Title: Mouse RAW 264.7 macrophage proteins captured by cap0 versus 5′-hydroxyl single-stranded RNA

Lysates of RAW 264.7 mouse macrophages were incubated with a short synthetic single-stranded RNA carrying an m7G cap0 (a cap lacking 2′-O-methylation of the first nucleotide), and bound proteins were compared with those retained by the same RNA with a 5′ hydroxyl. Cap0 RNA lacks the 2′-O-methyl mark that higher eukaryotes add to their own mRNAs, and it is a target of IFIT proteins.

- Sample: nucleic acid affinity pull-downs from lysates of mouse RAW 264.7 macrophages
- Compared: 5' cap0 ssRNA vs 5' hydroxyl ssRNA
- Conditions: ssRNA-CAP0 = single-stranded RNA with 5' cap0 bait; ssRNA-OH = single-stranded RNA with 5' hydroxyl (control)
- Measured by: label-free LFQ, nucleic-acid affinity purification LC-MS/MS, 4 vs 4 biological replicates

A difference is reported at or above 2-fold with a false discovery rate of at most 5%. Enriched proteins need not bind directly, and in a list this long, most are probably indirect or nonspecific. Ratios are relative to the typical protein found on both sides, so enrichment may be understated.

Of 456 proteins tested, 100 were enriched.

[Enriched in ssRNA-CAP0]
symbol	fold
Ncbp1	94000-fold
Cmtr1	28000-fold
Ddx20	21000-fold
Dhx15	12000-fold
Smn1	7000-fold
Gemin5	4700-fold
Eif4g1	4300-fold
Eif4e	2500-fold
Strap	2400-fold
Srrt	1800-fold
Gemin4	1000-fold
Snrpd1	360-fold
Ncbp3	290-fold
Snrpg	260-fold
Snrpd2	200-fold
Xrn2	170-fold
Snrpf	120-fold
Prmt5	120-fold
Snrpd3	120-fold
Cmtr2	100-fold
Eif3j1/Eif3j2	94-fold
Eif3f	58-fold
Eif3g	56-fold
Eif3l	33-fold
Pabpc1	29-fold
Eif3h	27-fold
Eif3d	26-fold
Rack1	23-fold
Eif4a1	22-fold
Eif3m	14-fold
Eif3i	12-fold
Eif3a	11-fold
Eif3e	11-fold
Eif3b	10-fold
Eif3c	8.8-fold
Srsf6	7.5-fold
Txn	7.5-fold
Pex6	5.6-fold
Ybx1	5.5-fold
Srsf3	4.9-fold
Cct3	4.6-fold
Rps5	4.5-fold
Hnrnpa2b1	4.2-fold
Cdkn2aipnl	4.1-fold
Rps2	4.1-fold
Rps7	4-fold
Rps9	3.3-fold
Rps12	3.2-fold
Zc3hav1	3.2-fold
Rps15a	3.1-fold
Ifit1bl2	3.1-fold
Rps28	3.1-fold
Rpsa	3.1-fold
Taf15	3.1-fold
Rps15	3.1-fold
Snrpa1	3-fold
Rps19	2.9-fold
Ifit1	2.7-fold
Rps3a	2.6-fold
Srsf7	2.6-fold
Rps14	2.5-fold
Rps8	2.5-fold
Rps13	2.5-fold
Hnrnpd	2.4-fold
Rps6	2.3-fold
Mrpl3	2.2-fold
Rps4x	2.2-fold
Rps23	2.2-fold
Ddx5	2.2-fold
Rps16	2.2-fold
Hnrnpk	2.1-fold
Rps18	2.1-fold
Elavl1	2.1-fold
Syncrip	2-fold

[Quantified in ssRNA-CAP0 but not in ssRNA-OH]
gene	replicates_detected
Nelfe	4/4
Nelfcd	4/4
Ncbp2	4/4
Ifit3	4/4
Gemin2	4/4
Gemin6	4/4
Gemin8	4/4
Ifit2	4/4
Parn	4/4
Kpna3	4/4
Kpna2	4/4
Wdr77	4/4
Eif4ebp1	4/4
Gemin7	4/4
Snrpe	4/4
Eif4ebp2	4/4
Larp1	4/4
Plekha2	4/4
Sgpl1	4/4
Zc3h18	4/4
Rnmt	4/4
Eif4e2	4/4
Srsf1	4/4
Lsm4	4/4
Lsm11	4/4
Tifa	4/4

Cap readers dominate: the nuclear cap-binding complex, eIF4E with eIF4G1 and eIF4A1, and several eIF3 subunits, together with the 2′-O-methyltransferases CMTR1 and CMTR2 that convert cap0 into cap1 and cap2. The SMN–Gemin complex and Sm proteins are also retained. IFIT2 and IFIT3 were detected with the cap0 bait but not with the hydroxyl control.